OAT, Ornithine aminotransferase, mitochondrial, Oryza sativa [Q10G56]

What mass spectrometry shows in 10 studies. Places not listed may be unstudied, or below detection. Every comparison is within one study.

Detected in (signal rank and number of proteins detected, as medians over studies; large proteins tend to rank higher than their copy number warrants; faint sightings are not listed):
• leaf (Oryza sativa with Magnaporthe oryzae) | rank 110 of 2300 (1 study)
• cultured cells | rank 290 of 1900 (1 study)
• seed | rank 550 of 6000 (1 study)
• leaf | rank 1200 of 6800 (6 studies, 480 to 2900)
• seedling | rank 1300 of 4200 (1 study)
• anther | rank 940 of 1600 (1 study)
• shoot | rank 2200 of 4300 (1 study)
• shoot (Oryza sativa with Rhizoctonia solani) | rank 2200 of 4300 (1 study)

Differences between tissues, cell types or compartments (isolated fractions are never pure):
• Oryza sativa; seed vs leaf: 2.5-fold higher (n=3)